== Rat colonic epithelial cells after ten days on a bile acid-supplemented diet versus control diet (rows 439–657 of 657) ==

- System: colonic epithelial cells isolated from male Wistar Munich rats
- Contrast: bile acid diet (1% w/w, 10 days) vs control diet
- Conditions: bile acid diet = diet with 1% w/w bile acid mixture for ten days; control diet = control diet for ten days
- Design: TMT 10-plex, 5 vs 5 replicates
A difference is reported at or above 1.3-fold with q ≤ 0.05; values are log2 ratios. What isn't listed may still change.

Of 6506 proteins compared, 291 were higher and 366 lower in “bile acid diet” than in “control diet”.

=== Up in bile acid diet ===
- Protein Ehmt1 (Ehmt1)  +0.4
- 2-oxoglutarate and iron-dependent oxygenase domain-containing protein 3 (Ogfod3)  +0.4
- Circadian locomoter output cycles protein kaput (Clock)  +0.4
- EBNA1 binding protein 2 (Ebna1bp2)  +0.4
- Aurora kinase B (Aurkb)  +0.4
- Endoplasmic reticulum resident protein 29 (Erp29)  +0.4
- Protein Rrp9 (Rrp9)  +0.4
- Mesencephalic astrocyte-derived neurotrophic factor (Manf)  +0.4
- Mediator complex subunit 27 (Med27)  +0.4
- Long-chain-fatty-acid--CoA ligase 4 (Acsl4)  +0.4
- Methylosome subunit pICln (Rcl1)  +0.4
- Cirrhosis, autosomal recessive 1A (Human) (Utp4)  +0.4
- Protein Supt16h (Supt16h)  +0.4
- Cell growth regulator with EF hand domain 1, isoform CRA_b (Cgref1)  +0.4
- Limb and neural patterns (Lnpk)  +0.4
- Mitochondrial genome maintenance exonuclease 1 (Mgme1)  +0.4
- Cytospin-A (Specc1l)  +0.4
- Bri3 binding protein (Bri3bp)  +0.4
- Poly [ADP-ribose] polymerase (Parp16)  +0.4
- Transmembrane protein 45B (Tmem45b)  +0.4
- Protein Pibf1 (Pibf1)  +0.4
- Protein Fanci (Fanci)  +0.4
- Endoplasmin (Hsp90b1)  +0.4
- Hyou1 protein (Hyou1)  +0.4
- Arginase (Arg2)  +0.4
- Protein Cebpz (Cebpz)  +0.4
- Protein Serpinc1 (Serpinc1)  +0.4
- Protein Baz1a (Baz1a)  +0.4
- DnaJ (Hsp40) homolog, subfamily B, member 12 (Dnajb12)  +0.4
- Peptidyl-prolyl cis-trans isomerase FKBP8 (Fkbp8)  +0.4
- Protein Ube2j2 (Ube2j2)  +0.4
- DNA methyltransferase 1-associated protein 1 (Dmap1)  +0.4
- Lipid droplet-regulating VLDL assembly factor AUP1 (Aup1)  +0.4
- Derlin (Derl2)  +0.4
- Fibroblast growth factor-binding protein 1 (Fgfbp1)  +0.4
- Protein Paxip1 (Paxip1)  +0.4
- Isopentenyl-diphosphate Delta-isomerase 1 (Idi1)  +0.4
- Alkyldihydroxyacetonephosphate synthase, peroxisomal (Agps)  +0.4
- KRR1 small subunit processome component (Krr1)  +0.4
- Protein Foxk1 (Foxk1)  +0.4
- Protein Sgpp2 (Sgpp2)  +0.4
- UPF0729 protein C18orf32 homolog (B1WC88)  +0.4
- Protein Cers6 (Cers6)  +0.4
- Protein Noc2l (Noc2l)  +0.4
- Protein Hpf1 (Hpf1)  +0.4
- Activated RNA polymerase II transcriptional coactivator p15 (Sub1)  +0.4
- Cell growth-regulating nucleolar protein (Lyar)  +0.4
- MKI67 FHA domain-interacting nucleolar phosphoprotein (Nifk)  +0.4
- DNA primase (Prim1)  +0.4
- Protein Smchd1 (Smchd1)  +0.4
- Plakophilin 1 (Predicted) (Pkp1)  +0.4
- Transporter (Slc6a6)  +0.4
- Protein Slc25a32 (Slc25a32)  +0.4
- Protein Utp6 (Utp6)  +0.4
- Protein Hnf4g (Hnf4g)  +0.4
- Kinesin-like protein KIF22 (Kif22)  +0.4
- Transducin beta-like protein 3 (Tbl3)  +0.4
- Transmembrane protein 214 (Tmem214)  +0.4
- Protein Tmx4 (Tmx4)  +0.4
- Protein Spty2d1 (Spty2d1)  +0.4
- U3 small nucleolar RNA-associated protein 11 (Utp11)  +0.4
- Chromodomain-helicase-DNA-binding protein 6 (Chd6)  +0.4
- E3 SUMO-protein ligase NSE2 (Nsmce2)  +0.4
- Protein RGD1565784 (RGD1565784)  +0.4
- Sodium/potassium-transporting ATPase subunit beta-3 (Atp1b3)  +0.4
- Protein Dnajc21 (Dnajc21)  +0.4
- 4F2 cell-surface antigen heavy chain (Slc3a2)  +0.4
- CCAAT/enhancer-binding protein alpha (Cebpa)  +0.4
- Protein LOC100361492 (LOC100361492)  +0.4
- Histone methyltransferase Pr-set7/Set8 (Kmt5a)  +0.4
- Protein Rrp1b (Rrp1b)  +0.4
- PAK1 interacting protein 1 (Pak1ip1)  +0.4

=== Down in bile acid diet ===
- Protein Nt5c (Nt5c)  -0.5
- Proteasome subunit beta type (Psmb9)  -0.5
- Protein Msi2 (Msi2)  -0.5
- Protein Lrmp (Lrmp)  -0.5
- Pyruvate kinase PKM (Pkm)  -0.5
- Hydroxyacyl-coenzyme A dehydrogenase, mitochondrial (Hadh)  -0.5
- Thiopurine S-methyltransferase (Tpmt)  -0.5
- Echinoderm microtubule-associated protein-like 1 (Eml1)  -0.5
- Mannose-1-phosphate guanylyltransferase regulatory subunit alpha (Gmppa)  -0.5
- Protein RGD1559534 (RGD1559534)  -0.5
- Isochorismatase domain-containing protein 1 (LOC103694869)  -0.5
- Glutathione S-transferase alpha 4 (Gsta4)  -0.5
- Neurocalcin-delta (Ncald)  -0.5
- Protein Btnl3 (Btnl3)  -0.5
- Acyl-CoA synthetase short-chain family member 2 (Predicted) (Acss2)  -0.5
- Protein Tstd1 (Tstd1)  -0.5
- Heme binding protein 2 (Predicted), isoform CRA_b (Hebp2)  -0.5
- Protein Pdpr (Pdpr)  -0.5
- Thioredoxin reductase 1, cytoplasmic (Txnrd1)  -0.5
- Alpha-N-acetylgalactosaminidase (Naga)  -0.5
- CCN family member 3 (Ccn3)  -0.5
- UMP-CMP kinase (Cmpk1)  -0.5
- Protein Npepps (Npepps)  -0.5
- Protein Ankrd10 (Ankrd10)  -0.4
- Pgm2 protein (Pgm2)  -0.4
- Protein Clca5 (Clca5)  -0.4
- 14-3-3 protein theta (Ywhaq)  -0.4
- Protein Ppa1 (Ppa1)  -0.4
- Enoyl-CoA delta isomerase 1, mitochondrial (Eci1)  -0.4
- Glutathione reductase (Gsr)  -0.4
- Ras-related protein Rab-3B (Rab3b)  -0.4
- Protein Vps37b (Vps37b)  -0.4
- Protein Abracl (Abracl)  -0.4
- Cytochrome P450 2J3 (Cyp2j3)  -0.4
- Pgm3 protein (Pgm3)  -0.4
- Protein Ahnak2 (Ahnak2)  -0.4
- D-dopachrome tautomerase (Ddt)  -0.4
- Triokinase/FMN cyclase (Tkfc)  -0.4
- Pirin (Pir)  -0.4
- Protein Iqgap2 (Iqgap2)  -0.4
- NAD(P)H-hydrate epimerase (Naxe)  -0.4
- Pgm1 protein (Pgm1)  -0.4
- CD166 antigen (Alcam)  -0.4
- Cathepsin Z (Ctsz)  -0.4
- RCG20739, isoform CRA_b (Gon7)  -0.4
- Aspartyl aminopeptidase (Dnpep)  -0.4
- Niemann Pick type C2 (Npc2)  -0.4
- Carboxypeptidase (Ctsa)  -0.4
- Hydroxypyruvate isomerase (Hyi)  -0.4
- Protein Btn3a2 (Btnl5)  -0.4
- Annexin A1 (Anxa1)  -0.4
- Protein Spry2 (Spry2)  -0.4
- Protein Tmem143 (Tmem143)  -0.4
- Aminoacylase-1A (Acy1a)  -0.4
- Protein kinase C (Prkca)  -0.4
- Secernin-2 (Scrn2)  -0.4
- Protein Ppcs (Ppcs)  -0.4
- Mitogen-activated protein kinase 9 (Mapk9)  -0.4
- Glutathione S-transferase Mu 4 (Gstm4)  -0.4
- Protein Dtd2 (Dtd2)  -0.4
- tRNA N6-adenosine threonylcarbamoyltransferase (Osgep)  -0.4
- Nicotinamide phosphoribosyltransferase (Nampt)  -0.4
- Glutathione S-transferase theta 2 (Gstt2)  -0.4
- Arylamine N-acetyltransferase 2 (Nat2)  -0.4
- Glycogen [starch] synthase, muscle (Gys1)  -0.4
- Annexin (Anxa4)  -0.4
- Caspase 6 (Casp6)  -0.4
- Methylthioribose-1-phosphate isomerase (Mri1)  -0.4
- Phosphoinositide phospholipase C (Plcd1)  -0.4
- Rho family-interacting cell polarization regulator 2 (Ripor2)  -0.4
- Aconitate hydratase (Aco1)  -0.4
- Pyridoxine-5'-phosphate oxidase (Pnpo)  -0.4
- Inositol monophosphatase 1 (Impa1)  -0.4
- Specifically androgen-regulated gene protein (Sarg)  -0.4
- Calmodulin (Calm2)  -0.4
- Uridine phosphorylase (Upp1)  -0.4
- Protein Fam50a (LOC100910130)  -0.4
- 14-3-3 protein zeta/delta (Ywhaz)  -0.4
- Protein Serpinb6 (Serpinb6)  -0.4
- Cathepsin D (Ctsd)  -0.4
- Cytosolic 10-formyltetrahydrofolate dehydrogenase (Aldh1l1)  -0.4
- Ketimine reductase mu-crystallin (Crym)  -0.4
- Carbonyl reductase [NADPH] 3 (Cbr3)  -0.4
- Uncharacterized protein (A0A0G2K5D3)  -0.4
- Adenosylhomocysteinase (Ahcy)  -0.4
- CST complex subunit STN1 (Stn1)  -0.4
- Protein Tpk1 (Tpk1)  -0.4
- Glycerol-3-phosphate phosphatase (Pgp)  -0.4
- Protein Niban 1 (Niban1)  -0.4
- Cold-inducible RNA-binding protein (Cirbp)  -0.4
- 2'-5'-oligoadenylate synthase-like protein 1 (Oasl)  -0.4
- Acid ceramidase (Asah1)  -0.4
- Mitogen-activated protein kinase (Mapk13)  -0.4
- Chloride intracellular channel protein 1 (Clic1)  -0.4
- Transcriptional regulator protein Pur-beta (Purb)  -0.4
- Protein Telo2 (Telo2)  -0.4
- 4-trimethylaminobutyraldehyde dehydrogenase (Aldh9a1)  -0.4
- Deoxyguanosine kinase (Predicted), isoform CRA_b (Dguok)  -0.4
- Beta-arrestin-1 (Arrb1)  -0.4
- Gbe1 protein (Gbe1)  -0.4
- Protein Plekha1 (Plekha1)  -0.4
- Protein Rrm2b (Rrm2b)  -0.4
- Glucose-6-phosphate isomerase (Gpi)  -0.4
- Claudin (Cldn8)  -0.4
- Protein RGD1311345 (RGD1311345)  -0.4
- TSC22 domain family protein 1 (Tsc22d1)  -0.4
- Calpain small subunit 1 (Capns1)  -0.4
- Dipeptidyl peptidase 3 (Dpp3)  -0.4
- 3-hydroxyisobutyryl-CoA hydrolase, mitochondrial (Hibch)  -0.4
- HD domain containing 2 (Predicted), isoform CRA_b (Hddc2)  -0.4
- Phosphatidylethanolamine-binding protein 1 (Pebp1)  -0.4
- Protein Brk1 (Brk1)  -0.4
- Protein Ddi2 (Ddi2)  -0.4
- Protein Helz2 (Helz2)  -0.4
- Transgelin-2 (Tagln2)  -0.4
- Arsenite methyltransferase (As3mt)  -0.4
- Protein Ganc (Ganc)  -0.4
- Rab9 effector protein with kelch motifs (Rabepk)  -0.4
- 14-3-3 protein epsilon (Ywhae)  -0.4
- Maleylacetoacetate isomerase (Gstz1)  -0.4
- Protein Cadps2 (Cadps2)  -0.4
- Peroxiredoxin-2 (Prdx2)  -0.4
- Tubulin-specific chaperone cofactor E-like protein (Tbcel)  -0.4
- Protein Dtx3l (Dtx3l)  -0.4
- Acetyl-coenzyme A synthetase (Acss1)  -0.4
- LIM domain kinase 2 (Limk2)  -0.4
- 15-hydroxyprostaglandin dehydrogenase [NAD(+)] (Hpgd)  -0.4
- Tetraspanin (Cd9)  -0.4
- Ubiquitin-like modifier-activating enzyme 5 (Uba5)  -0.4
- N-acyl-aromatic-L-amino acid amidohydrolase (carboxylate-forming) (Acy3)  -0.4
- Na(+)/H(+) exchange regulatory cofactor NHE-RF1 (Nherf1)  -0.4
- RCG24055, isoform CRA_b (Serpinb5)  -0.4
- Glycerol-3-phosphate dehydrogenase [NAD(+)], cytoplasmic (Gpd1)  -0.4
- Glycolipid transfer protein (GLTP)  -0.4
- Metalloreductase STEAP3 (Steap3)  -0.4
- Protein Mob2 (Mob2)  -0.4
- N(4)-(Beta-N-acetylglucosaminyl)-L-asparaginase (Aga)  -0.4
- 6-pyruvoyl tetrahydrobiopterin synthase (Pts)  -0.4
- Espin (Espn)  -0.4
- Tubulin alpha-4A chain (Tuba4a)  -0.4
- Protein Zbtb8os (Zbtb8os)  -0.4
- Prostate leucine zipper variant 2 (PrLZ)  -0.4
- Isoamyl acetate-hydrolyzing esterase 1 homolog (Iah1)  -0.4
- Sephs2  -0.4
- Acylphosphatase (Acyp1)  -0.4
- Transcriptional activator protein Pur-alpha (Pura)  -0.4
- Parp4  -0.4